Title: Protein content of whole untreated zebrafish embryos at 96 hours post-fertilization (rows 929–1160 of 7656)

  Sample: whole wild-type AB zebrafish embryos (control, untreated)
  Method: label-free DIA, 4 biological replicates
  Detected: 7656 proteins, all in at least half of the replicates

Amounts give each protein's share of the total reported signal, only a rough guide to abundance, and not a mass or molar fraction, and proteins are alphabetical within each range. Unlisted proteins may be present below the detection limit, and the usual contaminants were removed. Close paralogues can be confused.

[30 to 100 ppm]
  acin1a, Apoptotic chromatin condensation inducer in the nucleus isoform X1
  actr2b/actr2a, Actin-related protein 2-B
  add1, Alpha-adducin isoform X1
  adk, Adenosine kinase
  adss1, Adenylosuccinate synthetase isozyme 1
  aldh18a1, Delta-1-pyrroline-5-carboxylate synthase
  ank3b, Ankyrin-3 isoform X1
  ANX-XIa, Annexin
  anx2a, Annexin
  ap1b1, AP complex subunit beta
  api5l1, Apoptosis inhibitor 5
  apoeb, Apolipoprotein Eb
  arl6ip, ADP-ribosylation factor-like 6 interacting protein
  arr3l, Arrestin 3, retinal (X-arrestin), like
  asph, Aspartate beta-hydroxylase isoform X1
  atox1, Antioxidant 1 copper chaperone
  atp1a2, Sodium/potassium-transporting ATPase subunit alpha
  baiap2a, Brain-specific angiogenesis inhibitor 1-associated protein 2
  bat5l, Bat5l protein
  btaf1, TATA-binding protein-associated factor 172
  btf3l4, Transcription factor BTF3 homolog 4
  bzw1a, eIF5-mimic protein 2-A
  c3a.1, Complement component c3a precursor
  c3orf3a, Hedgehog acyltransferase-like, a
  cad, CAD protein
  carm1, Histone-arginine methyltransferase CARM1
  cb1084, Carboxypeptidase vitellogenic-like
  cb1094, Calcium-binding mitochondrial carrier protein Aralar1
  cb28, Vimentin
  cb360, Ribosome binding protein 1
  cb759, Prosaposin
  cb910, Nucleosome assembly protein 1-like 4 isoform X1
  CH211-129M12.3, Insulin-degrading enzyme
  CHUNP6879, Valine--tRNA ligase
  COL11A1b, Collagen alpha-1(XI) chain
  col6a1, Collagen alpha-1(VI) chain
  col6a2, Collagen alpha-2(VI) chain isoform X1
  col6a3, Uncharacterized protein col6a3 isoform X1
  copg2, Coatomer subunit gamma-2
  cpne1, Copine-1 isoform X1
  cpt2, Carnitine O-palmitoyltransferase 2, mitochondrial
  ctnna1, Catenin alpha-1
  d254, Sorting nexin 1
  ddi2, Protein DDI1 homolog 2
  ddx19, RNA helicase
  ddx61, RNA helicase
  dhx9, RNA helicase
  dnaja3a, DnaJ homolog subfamily A member 3, mitochondrial isoform X1
  dpysl4, Dihydropyrimidinase-related protein 4 isoform X1
  DUF140, FACT complex subunit
  dync1i2a, Dynein, cytoplasmic 1, intermediate chain 2a
  dynll1, Dynein light chain
  edf1, Endothelial differentiation-related factor 1 homolog
  eef1db, Elongation factor 1-delta isoform X1
  eif3c, Eukaryotic translation initiation factor 3 subunit C
  eif3ea, Eukaryotic translation initiation factor 3 subunit E-A
  eif3ha, Eukaryotic translation initiation factor 3 subunit H-A
  evpl, Envoplakin
  fa01b02, Isocitrate dehydrogenase
  fa18b03, Spermidine synthase
  fabp11b, Adipocyte fatty acid-binding protein
  fb40b11, EWS RNA-binding protein 1b
  fb51g02, GTP cyclohydrolase 1
  fbxo2, F-box only protein 2
  fc05c02, Serine/threonine-protein phosphatase
  fc07b09, Host cell factor 1
  fc34f08, 26S proteasome non-ATPase regulatory subunit 12
  fc63e02, Cbx5 protein
  fj48e12, Transcription elongation factor
  fk84a07, Arp2/3 complex 34 kDa subunit
  gstm, glutathione transferase
  h1fx, H1 histone family, member X
  hm:zeh0024, NADH dehydrogenase [ubiquinone] 1 beta subcomplex subunit 5, mitochondrial
  hm:zeh0176, RNA helicase
  hnrnpul1l, Heterogeneous nuclear ribonucleoprotein U-like protein 1 isoform X1
  hspa4, Heat shock 70 kDa protein 4
  iars1, isoleucine--tRNA ligase
  id:ibd1257, Pre-mRNA-processing factor 8
  im:6908808, Rhamnose binding lectin-like precursor
  im:7138121, DNA topoisomerase 2
  im:7142962, Small nuclear ribonucleoprotein polypeptide A'
  im:7147391, UDP-glucose 4-epimerase
  im:7149850, NADH dehydrogenase [ubiquinone] iron-sulfur protein 2, mitochondrial
  im:7152666, CCCTC-binding factor
  im:7158706, Structural maintenance of chromosomes protein
  ints10, Integrator complex subunit 10
  irp1, Aconitase 1, soluble
  kars, Lysine--tRNA ligase
  klhl41b, Kelch-like protein 41b
  LOC100333227, carnitine O-palmitoyltransferase
  LOC101885868, Integrase catalytic domain-containing protein
  LONP1, Lon protease homolog, mitochondrial
  LSM8, U6 snRNA-associated Sm-like protein LSm8
  MAPRE1, Microtubule-associated protein, RP/EB family, member 1 isoform 1
  mapre1b, Microtubule-associated protein RP/EB family member 1 isoform X1
  MBD3, Methyl-CpG binding domain protein 3b isoform X1
  metap1, Methionine aminopeptidase 1
  metap2, Methionine aminopeptidase 2
  MGC172218, L-rhamnose-binding lectin CSL3-like precursor
  MGC174082, Cystatin 14a, tandem duplicate 2
  mri1, Methylthioribose-1-phosphate isomerase
  mt-co2, Cytochrome c oxidase subunit 2
  myhc3, Myosin, heavy polypeptide 1.2, skeletal muscle
  myl2a, Myosin regulatory light chain 2, ventricular/cardiac muscle isoform
  myl9l, Myosin regulatory light chain 12B
  myom1b, Myomesin-1 isoform X1
  naa50, N-alpha-acetyltransferase 50
  narg1a, N-alpha-acetyltransferase 15, NatA auxiliary subunit
  ncam1a, Neural cell adhesion molecule 1 isoform X1
  nckap1, Nck-associated protein 1
  ngs, Notochord granular surface
  nop56, Nucleolar protein 56
  npm1, Nucleophosmin
  npm1b, Nucleophosmin
  nrap, Nebulin-related-anchoring protein isoform X1
  ogdha, oxoglutarate dehydrogenase (succinyl-transferring)
  PAI-RBP1, SERPINE1 mRNA binding protein 1a isoform X1
  park7, Parkinson disease protein 7 homolog
  pcbp3, Poly(RC)-binding protein 3 isoform X1
  pitpna, Phosphatidylinositol transfer protein alpha isoform
  polb, DNA polymerase beta
  ppa1, inorganic diphosphatase
  ppp2r1b, Protein phosphatase 2 (Formerly 2A), regulatory subunit A, beta isoform
  ppp4cb, Serine/threonine-protein phosphatase 4 catalytic subunit B
  PSMA5, Proteasome subunit alpha type
  psmd4, 26S proteasome non-ATPase regulatory subunit 4
  ptmab, Prothymosin alpha-B
  PYCb, Pyruvate carboxylase
  pygb, Alpha-1,4 glucan phosphorylase
  rab1a, RAB1A, member RAS oncogene family a
  rac3, Rac family small GTPase 3b
  rad50, DNA repair protein RAD50
  rbmx, RNA-binding motif protein, X chromosome
  rpl29, 60S ribosomal protein L29
  rrm1, Ribonucleoside-diphosphate reductase large subunit
  rtn5, Reticulon
  ryr1b, Ryanodine receptor 1 isoform X1
  sb:cb640, Zgc:110712
  sept7a, Septin
  sfrs6b, Serine/arginine-rich splicing factor 6a isoform X1
  sh3bgr, SH3 domain-binding glutamic acid-rich protein isoform X1
  shmt2, glycine hydroxymethyltransferase
  si:by173d22.2, Sciellin
  si:ch1073-205c8.3, NEDD8-conjugating enzyme Ubc12
  si:ch211-147a11.7, Leucine-rich repeat-containing protein 47
  si:ch211-165e15.1, Plectin isoform X1
  si:ch211-197h24.6, Si:ch211-197h24.6
  si:ch211-222l21.1, Prothymosin alpha
  si:ch211-93f2.1, Uncharacterized protein ces2b
  si:dkey-177p2.12, Serpin peptidase inhibitor, clade B (Ovalbumin), member 1
  si:dkey-250d21.1, Uncharacterized protein si:dkey-250d21.1
  si:dkey-37m8.6, Methylcrotonoyl-CoA carboxylase subunit alpha, mitochondrial
  si:dkey-46a12.1, dimethylargininase
  si:dkey-90n12.3, Synapsin I
  si:dz261o22.2, peptidylprolyl isomerase
  snap25a, Synaptosomal-associated protein 25-A
  sod1, Superoxide dismutase [Cu-Zn]
  spegb, Striated muscle preferentially expressed protein kinase isoform X1
  sptbn1, Spectrin beta chain
  srrt, Serrate RNA effector molecule homolog
  ssuh2, Protein SSUH2 homolog
  stau2, Double-stranded RNA-binding protein Staufen homolog 2
  stk3, Serine/threonine-protein kinase 3
  suclg2, Succinate--CoA ligase
  sumo2, Small ubiquitin-related modifier 2
  TIA1, Cytotoxic granule-associated RNA-binding protein 1,-like
  tmem38a, Trimeric intracellular cation channel type A
  TMP21, Tmed10 protein
  tnxb, Tenascin-X
  tpi1a, Triosephosphate isomerase A
  tpp2, Tripeptidyl-peptidase 2
  TXNL, Thioredoxin-like 1
  ube2v2, Ubiquitin-conjugating enzyme E2 variant 2
  uggt1, UDP-glucose:glycoprotein glucosyltransferase 1 isoform X1
  uqcr10, Complex III subunit 9
  vinculin-b, Vinculin
  vwa5a, Zgc:92481
  wu:fa02h03, Calsequestrin
  wu:fa10h07, SWI/SNF-related matrix-associated actin-dependent regulator of chromatin subfamily D member 1
  wu:fb10b03, NADH dehydrogenase [ubiquinone] 1 beta subcomplex subunit 9
  wu:fb34f09, peptidylprolyl isomerase
  wu:fb39c12, threonine--tRNA ligase
  wu:fb53c07, Splicing factor 3B subunit 2
  wu:fb81b10, AU RNA-binding protein/enoyl-CoA hydratase
  wu:fb92g02, Propionyl-CoA carboxylase alpha chain, mitochondrial
  wu:fc30d07, Structural maintenance of chromosomes protein
  wu:fc47b04, Lamin-B receptor
  wu:fd16e04, MICOS complex subunit MIC60
  wu:fe16c04, GDP-L-fucose synthase
  wu:fe16f08, Scinderin-like b
  wu:fi20f05, 116 kDa U5 small nuclear ribonucleoprotein component
  wu:fj98c08, Uncharacterized protein LOC406683
  zc3h15, Zinc finger CCCH domain-containing protein 15
  zgc:100902, peptidylprolyl isomerase
  zgc:100918, Ras-related protein rab7-like
  zgc:100941, Malic enzyme
  zgc:101897, Glutathione S-transferase omega
  zgc:103750, Beaded filament structural protein 2, phakinin
  zgc:109778, Annexin
  zgc:109952, DNA-directed RNA polymerase subunit beta
  zgc:110219, Delta-aminolevulinic acid dehydratase
  zgc:113590, Calpain 2, (M/II) large subunit a
  zgc:123326, Ubiquitin-conjugating enzyme E2 variant 1
  zgc:152722, Myelin expression factor 2
  zgc:153129, Cystatin 14b, tandem duplicate 1
  zgc:153327, Mesencephalic astrocyte-derived neurotrophic factor precursor
  zgc:153454, Mediator of RNA polymerase II transcription subunit 13-like
  zgc:153632, Fascin
  zgc:158370, GTPase activating protein (SH3 domain) binding protein 2
  zgc:162938, Peroxiredoxin-4 precursor
  zgc:55558, small monomeric GTPase
  zgc:56049, Ras-related protein Rab-1B
  zgc:56097, Sf3a2 protein
  zgc:56465, Thymidylate synthase
  zgc:56568, Phospholipase A-2-activating protein
  zgc:63642, Alpha-1,4 glucan phosphorylase
  zgc:63961, Signal recognition particle 19 kDa protein
  zgc:65827, AP complex subunit sigma
  zgc:66313, Alpha-amylase
  zgc:73107, NADH dehydrogenase [ubiquinone] 1 alpha subcomplex subunit 13
  zgc:73139, NADH dehydrogenase [ubiquinone] 1 alpha subcomplex subunit 8
  zgc:76993, Calcyclin-binding protein
  zgc:77449, Serine and arginine-rich-splicing factor 9
  zgc:77472, Fragile X mental retardation syndrome-related protein 2
  zgc:86632, Syntaxin 12
  zgc:86898, Mitochondrial 2-oxoglutarate/malate carrier protein
  zgc:92093, Electron transfer flavoprotein-ubiquinone oxidoreductase
  zgc:92639, Histone acetyltransferase type B catalytic subunit
  zgc:92757, RAB10, member RAS oncogene family
  zgc:92850, NADH dehydrogenase [ubiquinone] 1 alpha subcomplex subunit 7
  zmp:0000001114, Suppressor of tumorigenicity 14 protein homolog
  znf346, Zinc finger protein 346